**Beta-barrel assembly-enhancing protease (bepA), Escherichia coli**

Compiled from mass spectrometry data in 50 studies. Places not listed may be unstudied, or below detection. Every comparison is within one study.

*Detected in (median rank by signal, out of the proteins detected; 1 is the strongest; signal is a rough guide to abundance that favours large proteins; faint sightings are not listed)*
- cultured cells	rank 840 of 1900 (42 studies, middle half 720 to 1000)
- cultured cells (Escherichia coli with Escherichia phage hildybeyeler)	rank 1100 of 2400 (1 study)
- biofilm	rank 1100 of 2100 (2 studies, 1000 to 1200)
- cultured cells (Escherichia coli with Escherichia virus T7)	rank 1500 of 2700 (1 study)

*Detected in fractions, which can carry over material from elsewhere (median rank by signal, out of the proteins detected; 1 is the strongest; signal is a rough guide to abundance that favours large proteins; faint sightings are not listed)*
- cultured cells, cell surface	rank 160 of 700 (1 study)
- cultured cells, insoluble fraction	rank 610 of 2100 (1 study)

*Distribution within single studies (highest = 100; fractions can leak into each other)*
- fractions of cultured cells: membrane vesicles 100, membrane vesicles, gradient fraction 8 98, membrane vesicles, gradient fraction 10 83, membrane vesicles, gradient fraction 7 76, down to membrane vesicles, gradient fraction 3 37

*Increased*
- Escherichia coli K-12 DH5α cells grown in M9LB medium; early stationary phase vs exponential phase: 1.3x (n=3)
- Escherichia coli K-12 MG1655 cells grown in Gutnick minimal medium and nitrogen-starved for 24 h; sdsR deletion vs wild type: 1.4x (n=3)
- Escherichia coli K-12 MG1655 cells grown in Gutnick minimal medium and nitrogen-starved for 24 h; hfq deletion vs wild type: 1.5x (n=3)
- Escherichia coli ATCC 25922 grown to early stationary phase in Mueller-Hinton broth; nitroxoline-resistant mutant M1 vs wild type: 1.5x (n=4)
- human SNU-C5 colorectal cancer cells; EPEC-1 TirAA infection (2 h) vs uninfected: 5.7x (n=2)

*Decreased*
- Escherichia coli K-12 cells growing in LB; 90 min outgrowth vs stationary phase (0 min): 2.3x (n=2)
- Escherichia coli ATCC 25922 cells grown in LB to early stationary phase; corramycin (0.125x MIC) vs DMSO: 1.9x (n=4)
- Escherichia coli cells grown in M9 minimal medium; glucose plus casamino acids vs glucose only, strain LY177: 1.5x (n=3)

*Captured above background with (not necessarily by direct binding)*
- soluble lysate of Escherichia coli on Ni-NTA columns; Resc4 pull-down vs column without bait: 290x (n=2)